# DG 39:0

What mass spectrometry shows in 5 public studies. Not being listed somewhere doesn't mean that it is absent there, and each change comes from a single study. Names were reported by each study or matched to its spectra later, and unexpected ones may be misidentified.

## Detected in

- blood plasma (Homo sapiens) [1 study]
- sciatic nerve (Mus musculus) [1 study]
- cecum (Mus musculus) [1 study]
- cecum (Mus musculus with Bacteroides thetaiotaomicron) [1 study]
- kidney (Mus musculus) [1 study]
- supraspinatus muscle (Rattus norvegicus) [1 study]